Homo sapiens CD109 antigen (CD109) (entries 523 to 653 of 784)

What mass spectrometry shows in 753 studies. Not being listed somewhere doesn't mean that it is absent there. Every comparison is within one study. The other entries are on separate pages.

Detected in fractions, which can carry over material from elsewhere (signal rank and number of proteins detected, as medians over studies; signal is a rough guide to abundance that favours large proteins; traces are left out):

iPSC-derived astrocytes, culture medium  no. 560 of 3100 (1 study)
trophectoderm stem cells, extracellular vesicles  no. 480 of 2300 (1 study)
fibroblasts, nucleus (Homo sapiens with Murine respirovirus)  no. 850 of 6600 (1 study)
blood plasma, extracellular vesicles  no. 440 of 1800 (2 studies, 180 to 700)
RPE1 cells, chromatin  no. 720 of 4600 (1 study)
pancreatic stellate cells, culture medium  no. 500 of 2100 (1 study)
AC16 cells, extracellular vesicles  no. 510 of 2000 (1 study)
3D bone model, culture medium  no. 550 of 2300 (1 study)
ARH-77 cells, cell surface  no. 580 of 2500 (1 study)
LS1034 cells, culture medium  no. 900 of 5700 (1 study)
HCT116 cells, extracellular vesicles  no. 520 of 1800 (1 study)
HUVEC, culture medium  no. 680 of 3100 (1 study)
SK-N-AS cells, plasma membrane  no. 820 of 4400 (1 study)
angular gyrus, sarkosyl-insoluble fraction  no. 860 of 4000 (1 study)
iPSC-derived astrocytes, extracellular vesicles  no. 900 of 3600 (1 study)
HCT116 cells, mitochondria  no. 790 of 2700 (1 study)
foreskin fibroblasts, nucleus  no. 1100 of 4500 (1 study)
hippocampus, lysis buffer extract  no. 1100 of 4300 (1 study)
ascites, extracellular vesicles  no. 880 of 2900 (1 study)
vascular smooth muscle cells, extracellular vesicles  no. 1000 of 3900 (1 study)
metastatic melanoma tissue, extracellular vesicles  no. 1300 of 6000 (1 study)
engineered vascular tissue, soluble extract  no. 1600 of 8100 (1 study)
foreskin fibroblasts, cytoplasm  no. 1500 of 5900 (1 study)

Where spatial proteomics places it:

plasma membrane  MRC-5 cells, fibroblasts, U2OS cells, HEK293 cells, SGBS adipocytes, SGBS preadipocytes, THP-1 cells, A549 cells

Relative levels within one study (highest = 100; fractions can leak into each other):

thyroid cancer cells 100, central nervous system cancer cell lines 56, kidney cancer cell lines 51, esophagus cancer cell lines 50, down to biliary tract cancer cell lines 8
ABC-1 cells 100, RERF-LC-KJ cells 15
HBMEC/ciB cells plasma membrane 100, HBMEC/ciB cells crude membranes 95, hCMEC/D3 cells plasma membrane 44, hCMEC/D3 cells crude membranes 30
HCC1937 cells 100, HCC1569 cells 70, HCC70 cells 65, BT-549 cells 51, down to SK-BR-3 cells 22
HCC1143 cells 100, MDA-MB-157 cells 60, HCC38 cells 45, SUM149PT cells 25, down to MCF7 cells 13
MDA-MB-468 cells 100, HCC1937 cells 95, BT-549 cells 46, MDA-MB-231 cells 35, down to MDA-MB-453 cells 24
SCC61 cells 100, JSQ-3 cells 49, SQ20B cells 9
foreskin fibroblasts 100, induced pluripotent stem cells 12, embryoid bodies 11
foreskin fibroblasts 100, embryoid bodies 17, embryonic stem cells 17
foreskin fibroblasts 100, embryonic stem cells 14, embryoid bodies 14
A-498 cells 100, Caki-2 cells 53, ECRF24 cells 30, Caki-1 cells 27, down to ACHN cells 17
TOM-1 cells cell surface 100, REH cells cell surface 27, EBV B lymphoblastoid cells cell surface 1, SEM cells cell surface 1, down to RS4;11 cells cell surface 1
UT-7 cells 100, KG-1a cells 67, ME-1 cells 40, SET-2 cells 35, down to HEL92.1.7 cells 1
SK-MEL-1 cells 100, RPMI-7951 cells 42, A375 cells 27, G-361 cells 8, down to SK-MEL-3 cells 4
TMD5 cells 100, RPMI-8402 cells 65, NALM-6 cells 63, KARPAS-45 cells 62, down to 697 cells 9
KYSE-270 cells 100, SU.86.86 cells 83, TT cells 23
PNT2 cells membranes 100
HUVEC 100, iPSC-derived endothelial cells 20, induced pluripotent stem cells 5
fractions of trophectoderm stem cells: extracellular vesicles 100, whole 11, nanovesicles 9
CAL-33 cells 100, SK-N-AS cells 9, HEK293T cells 4, Jurkat cells 3
RPE1 cells 100, HCT116 cells 92, U2OS cells 62, HEK293T cells 13
PLC/PRF/5 cells 100, HLE cells 51, HLF cells 43, PH5CH hepatocytes 23, down to Hep3B cells 2
HPAC cells 100, SW1990 cells 82, PANC-1 cells 82, Panc 10.05 cells 80, down to AsPC-1 cells 2
PLC/PRF/5 cells 100, HLE cells 51, HLF cells 43, PH5CH cells 23, down to Hep3B cells 2
NCI-H1975 cells culture medium 100, NCI-H1437 cells culture medium 43, NCI-H23 cells culture medium 13
GIN8 cells membranes 100, GIN31 cells membranes 76, astrocytes membranes 66, GIN28 cells membranes 24
KURAMOCHI cells 100, CaOV3 cells 62, SK-OV-3 cells 46, JHOC-5 cells 27, down to OVSAHO cells 10
fractions of HEK293T cells: REEP5-positive ER membrane vesicles 100, microsomes 31, whole 16
fractions of aorta: anion exchange early peak 100, anion exchange late peak 63, whole extract 37

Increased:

6 Gy irradiation (48 h) vs untreated, in PBRM1 knockout cells, in human 1BR3-hTERT immortalized fibroblasts: 2.2-fold (n=2)
CR-1-31-B (10 nM, 36 h) vs DMSO, in human A375 melanoma cells: 1.6-fold (n=4)
gefitinib (48 h) vs untreated, both with control siRNA, in human A431 epidermoid carcinoma cells: 1.3-fold (n=3)
dexamethasone (1 µM, 48 h) vs untreated, in human A549 lung adenocarcinoma cells: 1.9-fold (n=4)
doxycycline-induced EWSR1-FLI1 knockdown vs untreated, in human A673 Ewing sarcoma cells with doxycycline-inducible EWSR1-FLI1 shRNA: 1.8-fold (n=3)
TGS1 knockdown vs control shRNA, in human acute myeloid leukaemia cells: 3.2-fold (n=3)
Alzheimer's disease vs age-matched controls, in angular gyrus of human brain, sarkosyl-insoluble fraction: 1.7-fold (n=44)
4 months after COVID-19 vs acute phase, in serum from human adults depleted of abundant proteins: 2.3-fold (n=16)
c9+FTLD-TDP vs healthy control, in brain tissue from human donors: 2.1-fold (n=10)
BT-549 triple-negative breast cancer cells vs non-tumorigenic MCF-10A cells, in human BT-549 breast cancer cells vs human MCF-10A breast epithelial cells: 4.5-fold (n=9)
doxycycline-induced EWSR1-FLI1 knockdown vs untreated, in human CHLA-10 Ewing sarcoma cells with doxycycline-inducible EWSR1-FLI1 shRNA: 1.6-fold (n=3)
conversion into adipocyte-like cells vs non-converted fibroblasts, in normal human dermal fibroblasts cultured in vitro: 1.8-fold (n=6)
3D bioreactor vs 2D plate culture, exomeres, in conditioned medium of human DiFi colorectal cancer cells: quantified only in Exomere 3D (n=3)
3D bioreactor vs 2D plate culture, supermeres, in conditioned medium of human DiFi colorectal cancer cells: quantified only in Supermere 3D (n=3)
Alzheimer's disease (Braak 4-6) vs non-demented controls (Braak 0-3), in frontal cortex tissue homogenates from human donors: 1.6-fold (n=30)
cerebral amyloid angiopathy vs non-demented controls (Braak 0-3), in frontal cortex tissue homogenates from human donors: 2.3-fold (n=5)
differentiated glioma cells vs glioma stem-like cells, in conditioned medium of patient-derived human glioblastoma cell lines MGG4, MGG6 and MGG8: 11-fold (n=3)
YRDC knockdown vs control knockdown, both in high threonine medium, in human GSC456 glioblastoma stem cells: 1.6-fold (n=4)
V8 protease (24 h) vs vehicle control, in culture medium of human HaCaT keratinocytes: 4.2-fold (n=5)
CSC-enriched spheroids in serum-free 3D culture vs adherent parental cells in serum-containing medium, in human HCT116 colorectal cancer cells: 3.8-fold (n=3)
MRPS27 knockout vs wild type, in human HEK293 cells: 2.5-fold (n=4)
MRPS31 knockout vs wild type, in human HEK293 cells: 3.4-fold (n=4)
COX6B1 knockout vs wild type, in human HEK293 cells: 1.7-fold (n=3)
ATP5F1B knockout vs wild type, in human HEK293 cells: 2.9-fold (n=3)
SDHA knockout vs control, in human HEK293 cells: 1.7-fold (n=3)
chronic heat stress 39 °C for 4 days vs 37 °C, wild type, in human HEK293T cells: 2-fold (n=3)
PRMT6 knockout vs none, both in JMJD5 knockout cells, in human HepG2 cells: 2.4-fold (n=3)
RSL3 vs vehicle (DMSO), in human HT-1080 fibrosarcoma cells: 1.5-fold (n=3)
PHD2 and GSTP1 double knockout vs control, in human HT29 colorectal cancer cells: 2.4-fold (n=3)
replicative senescence vs proliferative cells, in human IMR90 lung fibroblasts: 1.7-fold (n=4)
day 17 of differentiation vs day 0, in human induced pluripotent stem cells differentiated into keratinocytes in culture: 2.4-fold (n=5)
passage 0 vs day 17 of differentiation, in human induced pluripotent stem cells differentiated into keratinocytes in culture: 1.9-fold (n=5)
pitavastatin (24 h) vs DMSO, in BRAF-inhibitor resistant cells, in human K029A melanoma cells: 1.7-fold (n=3)
chronic BRAF-inhibitor resistant vs parental, both DMSO-treated, in human K029A melanoma cells: 2.9-fold (n=3)
pitavastatin (24 h) vs DMSO, in LacZ-expressing cells, in chronically BRAF-inhibitor adapted human K029A melanoma cells: 1.5-fold (n=3)
day 34 vs day 22 of differentiation, in kidney organoids differentiated from human induced pluripotent stem cells: 11-fold (n=3)
lymphocyte-rich hepatocellular carcinoma vs adjacent normal tissue, in formalin-fixed paraffin-embedded liver tissue from patients with hepatocellular carcinoma: 2.2-fold (n=13)
squamous cell carcinoma vs adenocarcinoma, in early-stage non-small cell lung cancer tumours: 1.8-fold (n=32)
wild-type FLI1 overexpression vs empty vector, in human MEG-01 megakaryoblastic cells: 1.5-fold (n=4)
pomalidomide (24 h) vs DMSO, in human MM.1S multiple myeloma cells: 1.9-fold (n=2)
YKL-06-102 (24 h) vs DMSO, in human MM.1S multiple myeloma cells: 1.5-fold (n=2)
metformin vs no metformin, both with IFN-gamma, in human monocyte-derived macrophages: 1.6-fold (n=8)
500 nM brequinar (7 days) vs DMSO, in human PaTu-8902 pancreatic cancer cells: 3.4-fold (n=3)
5 uM brequinar (7 days) vs DMSO, in human PaTu-8902 pancreatic cancer cells: 3.7-fold (n=3)
palbociclib alone (enlarged) vs palbociclib plus Torin1 for 6 days, in human RPE1 cells arrested in G1 with palbociclib: 1.4-fold (n=3)
FLCN knockout vs FLCN wild-type, in human RPTEC/TERT1 renal proximal tubular epithelial cells: quantified only in FLCN knockout (n=3)
differentiated vs undifferentiated, wild type, in human SH-SY5Y neuroblastoma cells: quantified only in Diff WT (n=3)
3D culture vs 2D culture, in human SK-HEP-1 hepatocellular carcinoma cells: 6.7-fold (n=4)
abrocitinib 4 weeks vs before treatment, lesional skin, in skin tape strips from adults with moderate-to-severe atopic dermatitis, abrocitinib arm: 1.6-fold (n=11)
CDS2 knockout vs control sgRNA, in human SK-MEL-2 melanoma cells: 1.6-fold (n=4)
EZH2 inhibitor vs DMSO, in human SU-DHL-6 diffuse large B cell lymphoma cells: 2.3-fold (n=4)
hypoxia vs normoxia, both at pH 7.4, in human SW1222 colorectal cancer cells: 2.7-fold (n=3)
SW620 vs SW480 cells, in human SW620 colorectal adenocarcinoma cells vs human SW480 colorectal adenocarcinoma cells: 1.6-fold (n=3)
semantic dementia vs non-demented controls, in laser-microdissected grey matter of temporal cortex from human post-mortem brain: 2.2-fold (n=22)
early-onset Alzheimer's disease vs age-matched cognitively unimpaired younger controls, in post-mortem middle temporal lobe grey matter from human donors: 2.1-fold (n=11)
late-onset Alzheimer's disease vs age-matched cognitively unimpaired older controls, in post-mortem middle temporal lobe grey matter from human donors: 1.6-fold (n=31)
PMA (24 h) vs untreated, in CAPN2 knockout cells, in human CAPN2-knockout THP-1 cells: 4.6-fold (n=4)
40 nM bis-HTE-dd-cGAMP for 18 h vs untreated, in human THP-1 monocytic cells: 1.6-fold (n=4)
PMA-differentiated M0 macrophages vs undifferentiated THP-1 monocytes, in PMA-differentiated human THP-1 macrophages vs human THP-1 cells: 1.8-fold (n=3)
temozolomide for 6 days vs untreated, in human U251 glioblastoma cells under continuous temozolomide treatment: 1.8-fold (n=5)
32 °C vs 37 °C in non-silencing control cells, in human U-2 OS osteosarcoma cells: 1.8-fold (n=4)
32 °C vs 37 °C in CPSF6 knockdown cells, in human U-2 OS osteosarcoma cells: 1.5-fold (n=4)
laminar vs oscillatory shear stress, in human umbilical vein endothelial cells (HUVEC) cultured under flow or static conditions: 1.6-fold (n=4)

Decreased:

22Rv1 prostate cancer cells vs benign RWPE-1 cells, both in MEM, in human 22Rv1 prostate cancer cells vs human RWPE-1 benign prostate epithelial cells: 2.8-fold (n=3)
riboflavin-deficient vs 1 µM riboflavin medium, 96 h, in human A375 melanoma cells: 1.6-fold (n=5)
CR-1-31-B (10 nM, 36 h) vs DMSO, in BRAF-inhibitor-resistant human A375R melanoma cells selected with PLX4032: 1.5-fold (n=4)
influenza A virus infection (18 h) vs mock, in human A549 cells: 1.7-fold (n=3)
SARS-CoV-2 infection (24 h) vs uninfected, in human A549-ACE2 cells: 1.3-fold (n=2)
adrenocortical tumour vs normal adrenal tissue, in adrenal gland tissue from children: 3.4-fold (n=32)
osteogenic induction for 14 days vs growth medium (day 0), mock control cells, in human ASC/TERT1 adipose-derived mesenchymal stem cells carrying an empty vector: 2.5-fold (n=3)
osteogenic induction for 14 days vs growth medium (day 0), control shRNA cells, in human ASC/TERT1 adipose-derived mesenchymal stem cells carrying a control shRNA vector: 2.9-fold (n=3)
rare dermatological genetic disease patients vs control patients, in blood plasma from adult human patients with a rare dermatological genetic disease vs blood plasma from adult human control patients: 2-fold (n=5)
COVID-19 patients vs healthy controls, in high-abundance-protein-depleted serum from adult humans: 1.4-fold (n=7)
triple-negative breast tumor vs matched adjacent non-tumor tissue, in surgically resected breast tissue from patients with triple-negative breast cancer: 1.7-fold (n=9)
ancestral SARS-CoV-2 (3 days) vs not infected, in human Calu-3 lung adenocarcinoma cells: 1.3-fold (n=3)
alpha variant SARS-CoV-2 (7 days) vs not infected, in human Calu-3 lung adenocarcinoma cells: 1.3-fold (n=3)
colorectal cancer tumor vs adjacent normal tissue, in colon tissue from colorectal cancer patients: 1.9-fold (n=45)
covalent PIN1 inhibitor CL41 vs DMSO, in cultured human cells: 1.6-fold (n=2)